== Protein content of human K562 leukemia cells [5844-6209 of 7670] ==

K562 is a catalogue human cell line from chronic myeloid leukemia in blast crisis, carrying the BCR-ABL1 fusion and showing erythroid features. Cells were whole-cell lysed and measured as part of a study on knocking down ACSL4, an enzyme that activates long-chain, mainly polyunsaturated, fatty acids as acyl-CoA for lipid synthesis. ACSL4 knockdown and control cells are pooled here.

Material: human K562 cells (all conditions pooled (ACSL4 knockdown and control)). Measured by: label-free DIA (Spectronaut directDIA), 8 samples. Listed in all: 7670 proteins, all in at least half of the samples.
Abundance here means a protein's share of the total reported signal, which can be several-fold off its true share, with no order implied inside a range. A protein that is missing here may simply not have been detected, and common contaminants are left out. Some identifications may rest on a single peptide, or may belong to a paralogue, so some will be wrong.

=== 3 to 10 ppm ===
* AAMDC – Mth938 domain-containing protein
* ABHD17A – Alpha/beta hydrolase domain-containing protein 17A
* ABHD17B – Alpha/beta hydrolase domain-containing protein 17B
* ACSL5 – Long-chain-fatty-acid--CoA ligase 5
* ADIPOR1 – Adiponectin receptor protein 1
* ADSS1 – Adenylosuccinate synthetase isozyme 1
* AEBP2 – Zinc finger protein AEBP2
* ALAS1 – 5-aminolevulinate synthase, non-specific, mitochondrial
* ALDH1A1 – Aldehyde dehydrogenase 1A1
* ALG13 – UDP-N-acetylglucosamine transferase subunit ALG13
* AMACR – Alpha-methylacyl-CoA racemase
* ANKRD29 – Ankyrin repeat domain-containing protein 29
* AP4B1 – AP-4 complex subunit beta-1
* AP4M1 – AP-4 complex subunit mu-1
* AP5B1 – AP-5 complex subunit beta-1
* AP5Z1 – AP-5 complex subunit zeta-1
* ARFGAP3 – ADP-ribosylation factor GTPase-activating protein 3
* ARHGAP15 – Rho GTPase-activating protein 15
* ARHGEF39 – Rho guanine nucleotide exchange factor 39
* ARRDC1 – Arrestin domain-containing protein 1
* ASL – Argininosuccinate lyase
* ASXL2 – Putative Polycomb group protein ASXL2
* ATM – Serine-protein kinase ATM
* ATN1 – Atrophin-1
* B3GNTL1 – Queuosine-tRNA galactosyltransferase
* B4GALT7 – Beta-1,4-galactosyltransferase 7
* B4GAT1 – Beta-1,4-glucuronyltransferase 1
* BAD – Bcl2-associated agonist of cell death
* BAHCC1 – BAH and coiled-coil domain-containing protein 1
* BANP – Protein BANP
* BARD1 – BRCA1-associated RING domain protein 1
* BCL2L11 – Bcl-2-like protein 11
* BEND3 – BEN domain-containing protein 3
* BLTP2 – Bridge-like lipid transfer protein family member 2
* BPHL – Serine hydrolase BPHL
* BRCA1 – Breast cancer type 1 susceptibility protein
* BRD9 – Bromodomain-containing protein 9
* BST2 – Bone marrow stromal antigen 2
* BTBD1 – BTB/POZ domain-containing protein 1
* C15orf39 – Uncharacterized protein C15orf39
* C2CD2L – Phospholipid transfer protein C2CD2L
* C3orf38 – Uncharacterized protein C3orf38
* C4orf33 – UPF0462 protein C4orf33
* C5orf24 – UPF0461 protein C5orf24
* CAMKMT – Calmodulin-lysine N-methyltransferase
* CASP8AP2 – CASP8-associated protein 2
* CAVIN2 – Caveolae-associated protein 2
* CCDC106 – Coiled-coil domain-containing protein 106
* CCDC117 – Coiled-coil domain-containing protein 117
* CCDC85C – Coiled-coil domain-containing protein 85C
* CCDC92 – Coiled-coil domain-containing protein 92
* CCNC – Cyclin-C
* CCNY – Cyclin-Y
* CD276 – CD276 antigen
* CD33 – Myeloid cell surface antigen CD33
* CD9 – CD9 antigen
* CDC42SE2 – CDC42 small effector protein 2
* CDHR1 – Cadherin-related family member 1
* CDK16 – Cyclin-dependent kinase 16
* CENATAC – Centrosomal AT-AC splicing factor
* CENPM – Centromere protein M
* CENPT – Centromere protein T
* CEP57 – Centrosomal protein of 57 kDa
* CEP95 – Centrosomal protein of 95 kDa
* CHPF – Chondroitin sulfate synthase 2
* CLDND1 – Claudin domain-containing protein 1
* CMTR2 – Cap-specific mRNA (nucleoside-2'-O-)-methyltransferase 2
* COQ8B – Atypical kinase COQ8B, mitochondrial
* COX18 – Cytochrome c oxidase assembly protein COX18, mitochondrial
* CPM – Carboxypeptidase M
* CPNE7 – Copine-7
* CRTC1 – CREB-regulated transcription coactivator 1
* CTDSP1 – Carboxy-terminal domain RNA polymerase II polypeptide A small phosphatase 1
* CWF19L2 – CWF19-like protein 2
* D2HGDH – D-2-hydroxyglutarate dehydrogenase, mitochondrial
* DAGLB – Diacylglycerol lipase-beta
* DENND4B – DENN domain-containing protein 4B
* DENND6A – Protein DENND6A
* DHRS7B – Dehydrogenase/reductase SDR family member 7B
* DHX40 – Probable ATP-dependent RNA helicase DHX40
* DIS3L – DIS3-like exonuclease 1
* DNAJC12 – DnaJ homolog subfamily C member 12
* DNTTIP1 – Deoxynucleotidyltransferase terminal-interacting protein 1
* DOCK5 – Dedicator of cytokinesis protein 5
* DPH6 – Diphthine--ammonia ligase
* DRC3 – Dynein regulatory complex subunit 3
* DSCC1 – Sister chromatid cohesion protein DCC1
* DTNB – Dystrobrevin beta
* DTX2 – Probable E3 ubiquitin-protein ligase DTX2
* ECE1 – Endothelin-converting enzyme 1
* ELAC1 – Zinc phosphodiesterase ELAC protein 1
* ELF2 – ETS-related transcription factor Elf-2
* EMP3 – Epithelial membrane protein 3
* EPC1 – Enhancer of polycomb homolog 1
* EPCAM – Epithelial cell adhesion molecule
* ESCO1 – N-acetyltransferase ESCO1
* FAM117A – Protein FAM117A
* FAM234A – Protein FAM234A
* FAM3C – Protein FAM3C
* FBXO28 – F-box only protein 28
* FBXO38 – F-box only protein 38
* FBXO45 – F-box/SPRY domain-containing protein 1
* FCSK – L-fucose kinase
* FEM1C/FEM1A – Protein fem-1 homolog C
* FER – Tyrosine-protein kinase Fer
* FGFR1OP2 – FGFR1 oncogene partner 2
* FIBP – Acidic fibroblast growth factor intracellular-binding protein
* FIRRM – FIGNL1-interacting regulator of recombination and mitosis
* FKBP9 – Peptidyl-prolyl cis-trans isomerase FKBP9
* FPGT – Fucose-1-phosphate guanylyltransferase
* FTL – Ferritin light chain
* FUNDC1 – FUN14 domain-containing protein 1
* FUT8 – Alpha-(1,6)-fucosyltransferase
* GATA2 – Endothelial transcription factor GATA-2
* GATAD1 – GATA zinc finger domain-containing protein 1
* GEMIN8 – Gem-associated protein 8
* GFER – FAD-linked sulfhydryl oxidase ALR
* GID4 – Glucose-induced degradation protein 4 homolog
* GIGYF1 – GRB10-interacting GYF protein 1
* GINS3 – DNA replication complex GINS protein PSF3
* GLRX2 – Glutaredoxin-2, mitochondrial
* GMIP – GEM-interacting protein
* GNPDA2 – Glucosamine-6-phosphate deaminase 2
* GPALPP1 – GPALPP motifs-containing protein 1
* GPR107 – Protein GPR107
* GTF2H2C – General transcription factor IIH subunit 2-like protein
* H6PD – GDH/6PGL endoplasmic bifunctional protein
* HDAC8 – Histone deacetylase 8
* HEBP1 – Heme-binding protein 1
* HELB – DNA helicase B
* HHEX – Hematopoietically-expressed homeobox protein HHEX
* HIGD2A – HIG1 domain family member 2A, mitochondrial
* HLA-H – Putative HLA class I histocompatibility antigen, alpha chain H
* HOXB9 – Homeobox protein Hox-B9
* HYCC1 – Hyccin
* IGHE – Immunoglobulin heavy constant epsilon
* IGSF8 – Immunoglobulin superfamily member 8
* IL2RG – Cytokine receptor common subunit gamma
* ING1 – Inhibitor of growth protein 1
* INO80 – Chromatin-remodeling ATPase INO80
* IQGAP3 – Ras GTPase-activating-like protein IQGAP3
* ITGAV – Integrin alpha-V
* ITGB5 – Integrin beta-5
* JUN – Transcription factor Jun
* KATNAL1 – Katanin p60 ATPase-containing subunit A-like 1
* KCNH2 – Voltage-gated inwardly rectifying potassium channel KCNH2
* KCTD9 – BTB/POZ domain-containing protein KCTD9
* KDM5B – Lysine-specific demethylase 5B
* KIF13A – Kinesin-like protein KIF13A
* KIF3B – Kinesin-like protein KIF3B
* KLHDC3 – Kelch domain-containing protein 3
* KLHL7 – Kelch-like protein 7
* KRIT1 – Krev interaction trapped protein 1
* LACTB – Serine beta-lactamase-like protein LACTB, mitochondrial
* LIAS – Lipoyl synthase, mitochondrial
* LIN54 – Protein lin-54 homolog
* LMO2 – Rhombotin-2
* LRRC41 – Leucine-rich repeat-containing protein 41
* MAGEA12 – Melanoma-associated antigen 12
* MALSU1 – Mitochondrial assembly of ribosomal large subunit protein 1
* MAP7D3 – MAP7 domain-containing protein 3
* MAPKAPK5 – MAP kinase-activated protein kinase 5
* MAPT – Microtubule-associated protein tau
* MBD4 – Methyl-CpG-binding domain protein 4
* MBTD1 – MBT domain-containing protein 1
* MCRS1 – Microspherule protein 1
* MED8 – Mediator of RNA polymerase II transcription subunit 8
* MEIS3P1/MEIS1/MEIS2/… – Putative homeobox protein Meis3-like 1
* METTL18 – Histidine protein methyltransferase 1 homolog
* MFSD10 – Major facilitator superfamily domain-containing protein 10
* MFSD12 – Major facilitator superfamily domain-containing protein 12
* MICU2 – Calcium uptake protein 2, mitochondrial
* MINDY2 – Ubiquitin carboxyl-terminal hydrolase MINDY-2
* MMADHC – Cobalamin trafficking protein CblD
* MMS22L – Protein MMS22-like
* MOB3A – MOB kinase activator 3A
* MRNIP – MRN complex-interacting protein
* MRPL12 – Large ribosomal subunit protein bL12m
* MRPL30 – Large ribosomal subunit protein uL30m
* MT-CO3 – Cytochrome c oxidase subunit 3
* MTMR8 – Phosphatidylinositol-3,5-bisphosphate 3-phosphatase MTMR8
* MTRF1 – Peptide chain release factor 1, mitochondrial
* MTSS2 – Protein MTSS 2
* MYLK3 – Myosin light chain kinase 3
* MYO1F – Unconventional myosin-If
* NAA11 – N-alpha-acetyltransferase 11
* NAA80 – N-alpha-acetyltransferase 80
* NABP2 – SOSS complex subunit B1
* NAPRT – Nicotinate phosphoribosyltransferase
* NCEH1 – Neutral cholesterol ester hydrolase 1
* NCF1 – Neutrophil cytosol factor 1
* NCF4 – Neutrophil cytosol factor 4
* NDFIP1 – NEDD4 family-interacting protein 1
* NDUFV3 – NADH dehydrogenase [ubiquinone] flavoprotein 3, mitochondrial
* NFATC2 – Nuclear factor of activated T-cells, cytoplasmic 2
* NFKBIE – NF-kappa-B inhibitor epsilon
* NFXL1 – NF-X1-type zinc finger protein NFXL1
* NGRN – Neugrin
* NME2P1 – Putative nucleoside diphosphate kinase
* NMT2 – Glycylpeptide N-tetradecanoyltransferase 2
* NOL4L – Nucleolar protein 4-like
* NOSTRIN – Nostrin
* NPL – N-acetylneuraminate lyase
* NR1H2 – Oxysterols receptor LXR-beta
* NUDT8 – Mitochondrial coenzyme A diphosphatase NUDT8
* NUS1 – Dehydrodolichyl diphosphate synthase complex subunit NUS1
* PABIR2 – PABIR family member 2
* PACC1 – Proton-activated chloride channel
* PAFAH2 – Platelet-activating factor acetylhydrolase 2, cytoplasmic
* PANK3 – Pantothenate kinase 3
* PEX3 – Peroxisomal biogenesis factor 3
* PEX6 – Peroxisomal ATPase PEX6
* PHF2 – Lysine-specific demethylase PHF2
* PHLDB1 – Pleckstrin homology-like domain family B member 1
* PIK3CA – Phosphatidylinositol 4,5-bisphosphate 3-kinase catalytic subunit alpha isoform
* PIM1 – Serine/threonine-protein kinase pim-1
* PIP4K2B – Phosphatidylinositol 5-phosphate 4-kinase type-2 beta
* PIP4P1 – Type 1 phosphatidylinositol 4,5-bisphosphate 4-phosphatase
* PJA2 – E3 ubiquitin-protein ligase Praja-2
* PLBD1 – Phospholipase B-like 1
* PLCB2 – 1-phosphatidylinositol 4,5-bisphosphate phosphodiesterase beta-2
* PLXNB2 – Plexin-B2
* PMS2 – Mismatch repair endonuclease PMS2
* PMS2P11 – Putative postmeiotic segregation increased 2-like protein 11
* PPFIBP2 – Liprin-beta-2
* PPP4R2 – Serine/threonine-protein phosphatase 4 regulatory subunit 2
* PRELID1 – PRELI domain-containing protein 1, mitochondrial
* PREX1 – Phosphatidylinositol 3,4,5-trisphosphate-dependent Rac exchanger 1 protein
* PRKD3 – Serine/threonine-protein kinase D3
* PRR12 – Proline-rich protein 12
* PRXL2C – Peroxiredoxin-like 2C
* PSEN2 – Presenilin-2
* PSMC3IP – Homologous-pairing protein 2 homolog
* PTPRF – Receptor-type tyrosine-protein phosphatase F
* PUS10 – tRNA pseudouridine synthase Pus10
* PUS3 – tRNA pseudouridine(38/39) synthase
* PVR – Poliovirus receptor
* RAB11FIP5 – Rab11 family-interacting protein 5
* RAD51AP1 – RAD51-associated protein 1
* RBFA – Putative ribosome-binding factor A, mitochondrial
* RC3H1 – Roquin-1
* RECQL4 – ATP-dependent DNA helicase Q4
* REXO1 – RNA exonuclease 1 homolog
* RFX5 – DNA-binding protein RFX5
* RFX7 – DNA-binding protein RFX7
* RGP1 – RAB6A-GEF complex partner protein 2
* RGS18 – Regulator of G-protein signaling 18
* RIPOR1 – Rho family-interacting cell polarization regulator 1
* RLF – Zinc finger protein Rlf
* RNASEH1 – Ribonuclease H1
* RNASEL – 2-5A-dependent ribonuclease
* RNF170 – E3 ubiquitin-protein ligase RNF170
* RPUSD1 – RNA pseudouridylate synthase domain-containing protein 1
* SACS – Sacsin
* SBNO2 – Protein strawberry notch homolog 2
* SCAI – Protein SCAI
* SDHAF1 – Succinate dehydrogenase assembly factor 1, mitochondrial
* SEMA4C – Semaphorin-4C
* SENP5 – Sentrin-specific protease 5
* SIAE – Sialate O-acetylesterase
* SIPA1L1 – Signal-induced proliferation-associated 1-like protein 1
* SKA3 – Spindle and kinetochore-associated protein 3
* SKAP2 – Src kinase-associated phosphoprotein 2
* SKIC2 – Superkiller complex protein 2
* SLC25A42 – Mitochondrial coenzyme A transporter SLC25A42
* SLC35A2 – UDP-galactose translocator
* SLC38A10 – Solute carrier family 38 member 10
* SMARCA1 – SWI/SNF-related matrix-associated actin-dependent regulator of chromatin subfamily A member 1
* SMIM10L1 – Small integral membrane protein 10-like protein 1
* SMIM12 – Small integral membrane protein 12
* SMUG1 – Single-strand selective monofunctional uracil DNA glycosylase
* SNX19 – Sorting nexin-19
* SNX8 – Sorting nexin-8
* SOCS2 – Suppressor of cytokine signaling 2
* SORBS1 – Sorbin and SH3 domain-containing protein 1
* SOS2 – Son of sevenless homolog 2
* SOWAHA – Ankyrin repeat domain-containing protein SOWAHA
* SP2 – Transcription factor Sp2
* SPECC1L – Cytospin-A
* SPG11 – Spatacsin
* SPI1 – Transcription factor PU.1
* SPOP – Speckle-type POZ protein
* SRR – Serine racemase
* SSBP4 – Single-stranded DNA-binding protein 4
* ST6GALNAC1 – Alpha-N-acetylgalactosaminide alpha-2,6-sialyltransferase 1
* STK17B – Serine/threonine-protein kinase 17B
* STK39 – STE20/SPS1-related proline-alanine-rich protein kinase
* STX6 – Syntaxin-6
* STX8 – Syntaxin-8
* STXBP4 – Syntaxin-binding protein 4
* SYP – Synaptophysin
* TADA3 – Transcriptional adapter 3
* TAF4 – Transcription initiation factor TFIID subunit 4
* TAF8 – Transcription initiation factor TFIID subunit 8
* TANGO6 – Transport and Golgi organization protein 6 homolog
* TAX1BP3 – Tax1-binding protein 3
* TBC1D4 – TBC1 domain family member 4
* TBX1 – T-box transcription factor TBX1
* TFAP2A – Transcription factor AP-2-alpha
* TFAP4 – Transcription factor AP-4
* TGOLN2 – Trans-Golgi network integral membrane protein 2
* THAP12 – 52 kDa repressor of the inhibitor of the protein kinase
* THAP4 – Peroxynitrite isomerase THAP4
* THEMIS2 – Protein THEMIS2
* TK2 – Thymidine kinase 2, mitochondrial
* TMC6 – Transmembrane channel-like protein 6
* TMED1 – Transmembrane emp24 domain-containing protein 1
* TMEM106B – Transmembrane protein 106B
* TMEM14DP/TMEM14B – Transmembrane protein 14DP
* TMEM168 – Transmembrane protein 168
* TMEM68 – DGAT1/2-independent enzyme synthesizing storage lipids
* TMEM9B – Transmembrane protein 9B
* TMTC3 – Protein O-mannosyl-transferase TMTC3
* TNFRSF8 – Tumor necrosis factor receptor superfamily member 8
* TNS3 – Tensin-3
* TP53I3 – Quinone oxidoreductase PIG3
* TPM1 – Tropomyosin alpha-1 chain
* TPRN – Taperin
* TRAF4 – TNF receptor-associated factor 4
* TRAPPC10 – Trafficking protein particle complex subunit 10
* TRAPPC13 – Trafficking protein particle complex subunit 13
* TRIM71 – E3 ubiquitin-protein ligase TRIM71
* TRIO – Triple functional domain protein
* TRMT13 – tRNA:m(4)X modification enzyme TRM13 homolog
* TROAP – Tastin
* TSEN2 – tRNA-splicing endonuclease subunit Sen2
* TTC21B – Tetratricopeptide repeat protein 21B
* TTPAL – Alpha-tocopherol transfer protein-like
* TUBGCP5 – Gamma-tubulin complex component 5
* TUSC2 – Tumor suppressor candidate 2
* TWSG1 – Twisted gastrulation protein homolog 1
* TXNDC15 – Thioredoxin domain-containing protein 15
* UBL5 – Ubiquitin-like protein 5
* UBQLN2 – Ubiquilin-2
* UBQLN4 – Ubiquilin-4
* UBXN8 – UBX domain-containing protein 8
* USP22 – Ubiquitin carboxyl-terminal hydrolase 22
* USP6NL – USP6 N-terminal-like protein
* UXS1 – UDP-glucuronic acid decarboxylase 1
* VAMP4 – Vesicle-associated membrane protein 4
* VPS13A – Intermembrane lipid transfer protein VPS13A
* VPS28 – Vacuolar protein sorting-associated protein 28 homolog
* VPS37A – Vacuolar protein sorting-associated protein 37A
* WBP4 – WW domain-binding protein 4
* WDR24 – GATOR2 complex protein WDR24
* WDR45B – WD repeat domain phosphoinositide-interacting protein 3
* WDTC1 – WD and tetratricopeptide repeats protein 1
* WIPF2 – WAS/WASL-interacting protein family member 2
* XRCC3 – DNA repair protein XRCC3
* YBEY – Endoribonuclease YbeY
* YIPF1 – Protein YIPF1
* ZCRB1 – Zinc finger CCHC-type and RNA-binding motif-containing protein 1
* ZDHHC17 – Palmitoyltransferase ZDHHC17
* ZDHHC20 – Palmitoyltransferase ZDHHC20
* ZKSCAN3 – Zinc finger protein with KRAB and SCAN domains 3
* ZNF106 – Zinc finger protein 106
* ZNF22 – Zinc finger protein 22
* ZNF316 – Zinc finger protein 316
* ZNF317 – Zinc finger protein 317
* ZNF526 – Zinc finger protein 526
* ZNF708 – Zinc finger protein 708
* ZNF773 – Zinc finger protein 773
* ZNF845 – Zinc finger protein 845
* ZRANB3 – DNA annealing helicase and endonuclease ZRANB3
* ZWINT – Outer kinetochore KNL1 complex subunit ZWINT
* ZZEF1 – Zinc finger ZZ-type and EF-hand domain-containing protein 1